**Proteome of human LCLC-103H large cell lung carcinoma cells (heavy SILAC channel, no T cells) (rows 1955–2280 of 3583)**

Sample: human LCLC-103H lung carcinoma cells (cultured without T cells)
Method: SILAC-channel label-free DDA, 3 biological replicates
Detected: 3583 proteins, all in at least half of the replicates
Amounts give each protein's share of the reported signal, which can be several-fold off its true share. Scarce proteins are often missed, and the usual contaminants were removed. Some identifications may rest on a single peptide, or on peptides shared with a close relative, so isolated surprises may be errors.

RAB35 (Ras-related protein Rab-35): 34 ppm; HDGFL3 (Hepatoma-derived growth factor-related protein 3): 34 ppm; CD274 (Programmed cell death 1 ligand 1): 34 ppm; FHL1 (Four and a half LIM domains protein 1): 34 ppm; MCRIP1 (Mapk-regulated corepressor-interacting protein 1): 34 ppm; MRPL54 (Large ribosomal subunit protein mL54): 34 ppm; C9orf78 (Splicing factor C9orf78): 33 ppm; CYFIP1 (Cytoplasmic FMR1-interacting protein 1): 33 ppm.
CLPX (ATP-dependent clpX-like chaperone, mitochondrial): 33 ppm; PRPF31 (U4/U6 small nuclear ribonucleoprotein Prp31): 33 ppm; NKRF (NF-kappa-B-repressing factor): 33 ppm; ATP5MG (ATP synthase F(0) complex subunit g, mitochondrial): 33 ppm; ZC3H4 (Zinc finger CCCH domain-containing protein 4): 33 ppm; NIP7 (60S ribosome subunit biogenesis protein NIP7 homolog): 33 ppm; GSDME (Gasdermin-E): 33 ppm; HMGA2 (High mobility group protein HMGI-C): 33 ppm.
ESYT2 (Extended synaptotagmin-2): 33 ppm; RRP9 (U3 small nucleolar RNA-interacting protein 2): 33 ppm; RIMOC1 (RAB7A-interacting MON1-CCZ1 complex subunit 1): 33 ppm; MINPP1 (Multiple inositol polyphosphate phosphatase 1): 33 ppm; ENSA (Alpha-endosulfine): 33 ppm; SQOR (Sulfide:quinone oxidoreductase, mitochondrial): 33 ppm; CCDC50 (Coiled-coil domain-containing protein 50): 33 ppm; NOL6 (Nucleolar protein 6): 33 ppm.
DDX18 (ATP-dependent RNA helicase DDX18): 33 ppm; TIMM50 (Mitochondrial import inner membrane translocase subunit TIM50): 33 ppm; UQCRQ (Cytochrome b-c1 complex subunit 8): 33 ppm; IRF2BP2 (Interferon regulatory factor 2-binding protein 2): 33 ppm; COPS7A (COP9 signalosome complex subunit 7a): 33 ppm; RAB8A (Ras-related protein Rab-8A): 33 ppm; PEPD (Xaa-Pro dipeptidase): 33 ppm; OGT (UDP-N-acetylglucosamine--peptide N-acetylglucosaminyltransferase 110 kDa subunit): 32 ppm.
CD40 (Tumor necrosis factor receptor superfamily member 5): 32 ppm; VAMP3 (Vesicle-associated membrane protein 3): 32 ppm; PLPBP (Pyridoxal phosphate homeostasis protein): 32 ppm; AP3B1 (AP-3 complex subunit beta-1): 32 ppm; EPS15 (Epidermal growth factor receptor substrate 15): 32 ppm; ABCF2 (ATP-binding cassette sub-family F member 2): 32 ppm; PIH1D1 (PIH1 domain-containing protein 1): 32 ppm; BAX (Apoptosis regulator BAX): 32 ppm.
SCAMP1 (Secretory carrier-associated membrane protein 1): 32 ppm; ATP1B1 (Sodium/potassium-transporting ATPase subunit beta-1): 32 ppm; UBXN7 (UBX domain-containing protein 7): 32 ppm; RAP2B (Ras-related protein Rap-2b): 32 ppm; LARP1 (La-related protein 1): 32 ppm; WDR75 (WD repeat-containing protein 75): 31 ppm; TOR1B (Torsin-1B): 31 ppm; CASP1 (Caspase-1): 31 ppm.
COPG2 (Coatomer subunit gamma-2): 31 ppm; TRAFD1 (TRAF-type zinc finger domain-containing protein 1): 31 ppm; POLR1G (DNA-directed RNA polymerase I subunit RPA34): 31 ppm; UCHL5 (Ubiquitin carboxyl-terminal hydrolase isozyme L5): 31 ppm; NECAP2 (Adaptin ear-binding coat-associated protein 2): 31 ppm; RER1 (Protein RER1): 31 ppm; EXOSC4 (Exosome complex component RRP41): 31 ppm; DHRS7 (Dehydrogenase/reductase SDR family member 7): 31 ppm.
MRPS12 (Small ribosomal subunit protein uS12m): 31 ppm; ILVBL (2-hydroxyacyl-CoA lyase 2): 31 ppm; TSSC4 (U5 small nuclear ribonucleoprotein TSSC4): 31 ppm; BET1 (BET1 homolog): 31 ppm; EEF1A2 (Elongation factor 1-alpha 2): 31 ppm; MFF (Mitochondrial fission factor): 31 ppm; NSUN5 (28S rRNA (cytosine-C(5))-methyltransferase): 31 ppm; IER3IP1 (Immediate early response 3-interacting protein 1): 31 ppm.
TM9SF2 (Transmembrane 9 superfamily member 2): 31 ppm; ADSS2 (Adenylosuccinate synthetase isozyme 2): 31 ppm; TMEM14C (Transmembrane protein 14C): 31 ppm; GATC (Glutamyl-tRNA(Gln) amidotransferase subunit C, mitochondrial): 31 ppm; TUBA3E (Tubulin alpha-3E chain): 31 ppm; MRPL42 (Large ribosomal subunit protein mL42): 30 ppm; GFM1 (Elongation factor G, mitochondrial): 30 ppm; PEX19 (Peroxisomal biogenesis factor 19): 30 ppm.
SPCS1 (Signal peptidase complex subunit 1): 30 ppm; LPCAT2 (Lysophosphatidylcholine acyltransferase 2): 30 ppm; HTATSF1 (17S U2 SnRNP complex component HTATSF1): 30 ppm; PRRC1 (Protein PRRC1): 30 ppm; HDDC2 (5'-deoxynucleotidase HDDC2): 30 ppm; DDX27 (Probable ATP-dependent RNA helicase DDX27): 30 ppm; ADGRE5 (Adhesion G protein-coupled receptor E5): 30 ppm; CRK (Adapter molecule crk): 30 ppm.
NDUFA9 (NADH dehydrogenase [ubiquinone] 1 alpha subcomplex subunit 9, mitochondrial): 30 ppm; MICA (MHC class I polypeptide-related sequence A): 30 ppm; ARF5 (ADP-ribosylation factor 5): 30 ppm; SEH1L (Nucleoporin SEH1): 30 ppm; MYO6 (Unconventional myosin-VI): 30 ppm; DNAJA3 (DnaJ homolog subfamily A member 3, mitochondrial): 30 ppm; SLC25A11 (Mitochondrial 2-oxoglutarate/malate carrier protein): 30 ppm; ARFIP1 (Arfaptin-1): 30 ppm.
YKT6 (Synaptobrevin homolog YKT6): 30 ppm; MRPL38 (Large ribosomal subunit protein mL38): 30 ppm; MRPS17 (Small ribosomal subunit protein uS17m): 30 ppm; SAMM50 (Sorting and assembly machinery component 50 homolog): 30 ppm; RAVER1 (Ribonucleoprotein PTB-binding 1): 29 ppm; PROSER2 (Proline and serine-rich protein 2): 29 ppm; LMCD1 (LIM and cysteine-rich domains protein 1): 29 ppm; AKR7A2 (Aflatoxin B1 aldehyde reductase member 2): 29 ppm.
SDC1 (Syndecan-1): 29 ppm; NDUFB4 (NADH dehydrogenase [ubiquinone] 1 beta subcomplex subunit 4): 29 ppm; RRAD (GTP-binding protein RAD): 29 ppm; MRPL45 (Large ribosomal subunit protein mL45): 29 ppm; LTV1 (Protein LTV1 homolog): 29 ppm; MPZL1 (Myelin protein zero-like protein 1): 29 ppm; DDX23 (Probable ATP-dependent RNA helicase DDX23): 29 ppm; CDCP1 (CUB domain-containing protein 1): 29 ppm.
CHMP1A (Charged multivesicular body protein 1a): 29 ppm; DCUN1D1 (DCN1-like protein 1): 29 ppm; SLC7A5 (Large neutral amino acids transporter small subunit 1): 29 ppm; GNPNAT1 (Glucosamine 6-phosphate N-acetyltransferase): 29 ppm; LSM2 (U6 snRNA-associated Sm-like protein LSm2): 29 ppm; UBLCP1 (Ubiquitin-like domain-containing CTD phosphatase 1): 29 ppm; UBE2L6 (Ubiquitin/ISG15-conjugating enzyme E2 L6): 29 ppm; OGA (Protein O-GlcNAcase): 29 ppm.
EMC7 (Endoplasmic reticulum membrane protein complex subunit 7): 29 ppm; PPIG (Peptidyl-prolyl cis-trans isomerase G): 29 ppm; C12orf57 (Protein C10): 29 ppm; GPD2 (Glycerol-3-phosphate dehydrogenase, mitochondrial): 29 ppm; RFC2 (Replication factor C subunit 2): 29 ppm; AQR (RNA helicase aquarius): 29 ppm; GNPDA1 (Glucosamine-6-phosphate deaminase 1): 29 ppm; EIF4A2 (Eukaryotic initiation factor 4A-II): 29 ppm.
RBM42 (RNA-binding protein 42): 28 ppm; MCU (Calcium uniporter protein, mitochondrial): 28 ppm; ISY1 (Pre-mRNA-splicing factor ISY1 homolog): 28 ppm; DPP3 (Dipeptidyl peptidase 3): 28 ppm; ARHGAP1 (Rho GTPase-activating protein 1): 28 ppm; SGTB (Small glutamine-rich tetratricopeptide repeat-containing protein beta): 28 ppm; RBM26 (RNA-binding protein 26): 28 ppm; TPBG (Trophoblast glycoprotein): 28 ppm.
MRPL39 (Large ribosomal subunit protein mL39): 28 ppm; RSU1 (Ras suppressor protein 1): 28 ppm; RRAS2 (Ras-related protein R-Ras2): 28 ppm; GNL1 (Guanine nucleotide-binding protein-like 1): 28 ppm; CD70 (CD70 antigen): 28 ppm; STX10 (Syntaxin-10): 28 ppm; THUMPD1 (THUMP domain-containing protein 1): 28 ppm; TMED5 (Transmembrane emp24 domain-containing protein 5): 28 ppm.
PDPR (Pyruvate dehydrogenase phosphatase regulatory subunit, mitochondrial): 28 ppm; DECR1 (2,4-dienoyl-CoA reductase [(3E)-enoyl-CoA-producing], mitochondrial): 28 ppm; GOLM1 (Golgi membrane protein 1): 28 ppm; RPL36AL/RPL36A (Ribosomal protein eL42-like): 28 ppm; MAP2K1 (Dual specificity mitogen-activated protein kinase kinase 1): 28 ppm; CCN1 (CCN family member 1): 28 ppm, seen in 2 of 3; RAB21 (Ras-related protein Rab-21): 28 ppm; PDZD11 (PDZ domain-containing protein 11): 28 ppm.
RAMAC (RNA guanine-N7 methyltransferase activating subunit): 28 ppm; GID8 (Glucose-induced degradation protein 8 homolog): 27 ppm; NELFA (Negative elongation factor A): 27 ppm; PYCR2 (Pyrroline-5-carboxylate reductase 2): 27 ppm; ARPP19 (cAMP-regulated phosphoprotein 19): 27 ppm; PLXNA1 (Plexin-A1): 27 ppm; HTATIP2 (Protein HTATIP2): 27 ppm; SLC1A4 (Neutral amino acid transporter A): 27 ppm.
NDUFS5 (NADH dehydrogenase [ubiquinone] iron-sulfur protein 5): 27 ppm; AFAP1L2 (Actin filament-associated protein 1-like 2): 27 ppm; GALE (UDP-glucose 4-epimerase): 27 ppm; NRDC (Nardilysin): 27 ppm; TBCB (Tubulin-folding cofactor B): 27 ppm; AGK (Acylglycerol kinase, mitochondrial): 27 ppm; GOLPH3 (Golgi phosphoprotein 3): 27 ppm; HSPB8 (Heat shock protein beta-8): 27 ppm.
MRPL17 (Large ribosomal subunit protein bL17m): 27 ppm; FXN (Frataxin, mitochondrial): 27 ppm; MRFAP1 (MORF4 family-associated protein 1): 27 ppm; RPAP3 (RNA polymerase II-associated protein 3): 27 ppm; IWS1 (Protein IWS1 homolog): 27 ppm; RPRD1A (Regulation of nuclear pre-mRNA domain-containing protein 1A): 27 ppm; SAR1B (Small COPII coat GTPase SAR1B): 27 ppm; MRPL23 (Large ribosomal subunit protein uL23m): 26 ppm.
CD47 (Leukocyte surface antigen CD47): 26 ppm; SCRN2 (Secernin-2): 26 ppm; PTPN11 (Tyrosine-protein phosphatase non-receptor type 11): 26 ppm; NDUFA6 (NADH dehydrogenase [ubiquinone] 1 alpha subcomplex subunit 6): 26 ppm; MPDU1 (Mannose-P-dolichol utilization defect 1 protein): 26 ppm; SPANXA1 (Sperm protein associated with the nucleus on the X chromosome A): 26 ppm; UBFD1 (Ubiquitin domain-containing protein UBFD1): 26 ppm; SPARC (SPARC): 26 ppm, seen in 2 of 3.
STX8 (Syntaxin-8): 26 ppm; L1CAM (Neural cell adhesion molecule L1): 26 ppm; BCL7B (B-cell CLL/lymphoma 7 protein family member B): 26 ppm; SVIL (Supervillin): 26 ppm; CD82 (CD82 antigen): 26 ppm; SLAIN2 (SLAIN motif-containing protein 2): 26 ppm; LACTB2 (Endoribonuclease LACTB2): 26 ppm; BPNT1 (3'(2'),5'-bisphosphate nucleotidase 1): 26 ppm.
PLCH1 (1-phosphatidylinositol 4,5-bisphosphate phosphodiesterase eta-1): 26 ppm; ARFGAP1 (ADP-ribosylation factor GTPase-activating protein 1): 26 ppm; GPC1 (Glypican-1): 26 ppm; RAB5B (Ras-related protein Rab-5B): 26 ppm; PYM1 (Partner of Y14 and mago): 26 ppm; GALNT7 (N-acetylgalactosaminyltransferase 7): 26 ppm; POLR2I (DNA-directed RNA polymerase II subunit RPB9): 26 ppm; DIDO1 (Death-inducer obliterator 1): 26 ppm.
RBM27 (RNA-binding protein 27): 25 ppm; RHEB (GTP-binding protein Rheb): 25 ppm; NDUFA2 (NADH dehydrogenase [ubiquinone] 1 alpha subcomplex subunit 2): 25 ppm; EXOSC7 (Exosome complex component RRP42): 25 ppm; ZFR (Zinc finger RNA-binding protein): 25 ppm; TCEAL3/TCEAL5/TCEAL6 (Transcription elongation factor A protein-like 3): 25 ppm; MIA2 (Melanoma inhibitory activity protein 2): 25 ppm; ACTR1B (Beta-centractin): 25 ppm.
FLOT2 (Flotillin-2): 25 ppm; MYEF2 (Myelin expression factor 2): 25 ppm; GSPT2 (Eukaryotic peptide chain release factor GTP-binding subunit ERF3B): 25 ppm; SMNDC1 (Survival of motor neuron-related-splicing factor 30): 25 ppm; ATAD1 (Outer mitochondrial transmembrane helix translocase): 25 ppm; SLC25A4 (ADP/ATP translocase 1): 25 ppm; STX5 (Syntaxin-5): 25 ppm; EXOC4 (Exocyst complex component 4): 25 ppm.
ANKFY1 (Rabankyrin-5): 25 ppm; RANBP6 (Ran-binding protein 6): 25 ppm; PPP6R1 (Serine/threonine-protein phosphatase 6 regulatory subunit 1): 25 ppm; UBL4A (Ubiquitin-like protein 4A): 25 ppm; COA3 (Cytochrome c oxidase assembly factor 3 homolog, mitochondrial): 25 ppm, seen in 2 of 3; RNF20 (E3 ubiquitin-protein ligase BRE1A): 25 ppm; PWP1 (Periodic tryptophan protein 1 homolog): 24 ppm; AFDN (Afadin): 24 ppm.
SEC61G (Protein transport protein Sec61 subunit gamma): 24 ppm; PVR (Poliovirus receptor): 24 ppm; PAM16 (Mitochondrial import inner membrane translocase subunit TIM16): 24 ppm; GBA1 (Lysosomal acid glucosylceramidase): 24 ppm; NDUFB8 (NADH dehydrogenase [ubiquinone] 1 beta subcomplex subunit 8, mitochondrial): 24 ppm; EXOSC10 (Exosome complex component 10): 24 ppm; KRI1 (Protein KRI1 homolog): 24 ppm; RAB3B (Ras-related protein Rab-3B): 24 ppm.
NRBP1 (Nuclear receptor-binding protein): 24 ppm; NIPSNAP2 (Protein NipSnap homolog 2): 24 ppm; CYB5R1 (NADH-cytochrome b5 reductase 1): 24 ppm; ENY2 (Transcription and mRNA export factor ENY2): 24 ppm; CETN2 (Centrin-2): 24 ppm; CASP4 (Caspase-4): 24 ppm; ERMP1 (Endoplasmic reticulum metallopeptidase 1): 24 ppm; MRPL11 (Large ribosomal subunit protein uL11m): 24 ppm.
FNDC3B (Fibronectin type III domain-containing protein 3B): 24 ppm; CCDC90B (Coiled-coil domain-containing protein 90B, mitochondrial): 24 ppm; BCAT2 (Branched-chain-amino-acid aminotransferase, mitochondrial): 24 ppm; PRPS2 (Ribose-phosphate pyrophosphokinase 2): 24 ppm, seen in 2 of 3; AASS (Alpha-aminoadipic semialdehyde synthase, mitochondrial): 23 ppm; MLLT11 (Protein AF1q): 23 ppm; DAXX (Death domain-associated protein 6): 23 ppm; HSD17B11 (Estradiol 17-beta-dehydrogenase 11): 23 ppm.
COX20 (Cytochrome c oxidase assembly protein COX20, mitochondrial): 23 ppm; PTGFRN (Prostaglandin F2 receptor negative regulator): 23 ppm, seen in 2 of 3; FIS1 (Mitochondrial fission 1 protein): 23 ppm; ULBP2/RAET1L/RAET1G (UL16-binding protein 2): 23 ppm; RTCA (RNA 3'-terminal phosphate cyclase): 23 ppm; H3BN98 (40S ribosomal protein S15a): 23 ppm; SMARCC1 (SWI/SNF complex subunit SMARCC1): 23 ppm; WDR77 (Methylosome protein WDR77): 23 ppm.
PGP (Glycerol-3-phosphate phosphatase): 23 ppm; L2HGDH (L-2-hydroxyglutarate dehydrogenase, mitochondrial): 23 ppm; KPNA1 (Importin subunit alpha-5): 23 ppm; CADM4 (Cell adhesion molecule 4): 23 ppm; C5orf22 (UPF0489 protein C5orf22): 23 ppm; CFDP1 (Craniofacial development protein 1): 23 ppm; CNPY4 (Protein canopy homolog 4): 23 ppm; FKBP8 (Peptidyl-prolyl cis-trans isomerase FKBP8): 23 ppm.
RPA3 (Replication protein A 14 kDa subunit): 23 ppm; PPP1CC (Serine/threonine-protein phosphatase PP1-gamma catalytic subunit): 23 ppm; GTF2I (General transcription factor II-I): 23 ppm; UNC45A (Protein unc-45 homolog A): 23 ppm; MRPL41 (Large ribosomal subunit protein mL41): 23 ppm; PTPA (Serine/threonine-protein phosphatase 2A activator): 23 ppm; ATP6V0D1 (V-type proton ATPase subunit d 1): 23 ppm, seen in 2 of 3; BIN1 (Myc box-dependent-interacting protein 1): 23 ppm.
LAMB3 (Laminin subunit beta-3): 23 ppm; MRPL55 (Large ribosomal subunit protein mL55): 23 ppm; TBL1XR1 (F-box-like/WD repeat-containing protein TBL1XR1): 23 ppm; NADK2 (NAD kinase 2, mitochondrial): 23 ppm; NFS1 (Cysteine desulfurase): 22 ppm; COASY (Bifunctional coenzyme A synthase): 22 ppm; SRM (Spermidine synthase): 22 ppm; SCOC (Short coiled-coil protein): 22 ppm.
IGFBP7 (Insulin-like growth factor-binding protein 7): 22 ppm; PPP4R2 (Serine/threonine-protein phosphatase 4 regulatory subunit 2): 22 ppm; SMARCA2 (SWI/SNF-related matrix-associated actin-dependent regulator of chromatin subfamily A member 2): 22 ppm; GBE1 (1,4-alpha-glucan-branching enzyme): 22 ppm; PPIC (Peptidyl-prolyl cis-trans isomerase C): 22 ppm; DYNLT3 (Dynein light chain Tctex-type 3): 22 ppm; IKBKG (NF-kappa-B essential modulator): 22 ppm; NAA50 (N-alpha-acetyltransferase 50): 22 ppm.
ALDH4A1 (Delta-1-pyrroline-5-carboxylate dehydrogenase, mitochondrial): 22 ppm; ERLEC1 (Endoplasmic reticulum lectin 1): 22 ppm; EXOSC9 (Exosome complex component RRP45): 22 ppm; FHL2 (Four and a half LIM domains protein 2): 22 ppm; NCAPH (Condensin complex subunit 2): 22 ppm; MRPS35 (Small ribosomal subunit protein mS35): 22 ppm; CPSF2 (Cleavage and polyadenylation specificity factor subunit 2): 22 ppm; RNASET2 (Ribonuclease T2): 22 ppm.
THBS1 (Thrombospondin-1): 22 ppm; EFL1 (Elongation factor-like GTPase 1): 22 ppm; NDUFA13 (NADH dehydrogenase [ubiquinone] 1 alpha subcomplex subunit 13): 22 ppm; ZNF326 (DBIRD complex subunit ZNF326): 22 ppm; TBC1D10C (Carabin): 22 ppm, seen in 2 of 3; HADH (Hydroxyacyl-coenzyme A dehydrogenase, mitochondrial): 22 ppm; NUBP1 (Cytosolic Fe-S cluster assembly factor NUBP1): 22 ppm; THOC3 (THO complex subunit 3): 22 ppm.
ERLIN2 (Erlin-2): 22 ppm; LAS1L (Ribosomal biogenesis protein LAS1L): 22 ppm; HMGN3 (High mobility group nucleosome-binding domain-containing protein 3): 22 ppm; BABAM1 (BRISC and BRCA1-A complex member 1): 22 ppm; FBLL1 (RNA 2'-O-methyltransferase FBLL1): 22 ppm; PRCP (Lysosomal Pro-X carboxypeptidase): 22 ppm; RELA (Transcription factor p65): 22 ppm; ADD1 (Alpha-adducin): 21 ppm.
NOC2L (Nucleolar complex protein 2 homolog): 21 ppm; RAD23A (UV excision repair protein RAD23 homolog A): 21 ppm; FNTA (Protein farnesyltransferase/geranylgeranyltransferase type-1 subunit alpha): 21 ppm; STT3A (Dolichyl-diphosphooligosaccharide--protein glycosyltransferase subunit STT3A): 21 ppm; OTUD6B (Deubiquitinase OTUD6B): 21 ppm; MRPL4 (Large ribosomal subunit protein uL4m): 21 ppm; GSTM4 (Glutathione S-transferase Mu 4): 21 ppm; BRK1 (Protein BRICK1): 21 ppm.
WDR74 (WD repeat-containing protein 74): 21 ppm; WDR5 (WD repeat-containing protein 5): 21 ppm; PDCD1LG2 (Programmed cell death 1 ligand 2): 21 ppm; PPM1A (Protein phosphatase 1A): 21 ppm; HSD17B7 (3-keto-steroid reductase/17-beta-hydroxysteroid dehydrogenase 7): 21 ppm; NUP107 (Nuclear pore complex protein Nup107): 21 ppm; BPNT2 (Golgi-resident adenosine 3',5'-bisphosphate 3'-phosphatase): 21 ppm; PPFIBP1 (Liprin-beta-1): 21 ppm.
NUDCD3 (NudC domain-containing protein 3): 21 ppm; NOL11 (Nucleolar protein 11): 21 ppm; SF3B6 (Splicing factor 3B subunit 6): 21 ppm; DIS3 (Exosome complex exonuclease RRP44): 21 ppm; LAMTOR3 (Ragulator complex protein LAMTOR3): 21 ppm, seen in 2 of 3; FKBP14 (Peptidyl-prolyl cis-trans isomerase FKBP14): 21 ppm.